SGTA (Small glutamine rich tetratricopeptide repeat co-chaperone alpha) in Equus caballus

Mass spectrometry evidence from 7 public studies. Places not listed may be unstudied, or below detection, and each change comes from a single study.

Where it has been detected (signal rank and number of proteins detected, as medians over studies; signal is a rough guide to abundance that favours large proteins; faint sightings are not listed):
left atrium — no. 930 of 3100 (3 studies, 480 to 2100)
right atrium — no. 1100 of 3900 (2 studies, 500 to 1600)
left ventricle — no. 1200 of 3600 (2 studies, 380 to 2100)
myofibroblasts — no. 1200 of 3200 (1 study)
deep digital flexor tendon — no. 1800 of 3900 (1 study)
articular cartilage — no. 1500 of 3000 (1 study)
endometrium — no. 1300 of 2000 (1 study)
common digital extensor tendon — no. 1800 of 3800 (1 study)
superficial digital flexor tendon — no. 2100 of 4600 (1 study)
right ventricle — no. 2100 of 4600 (1 study)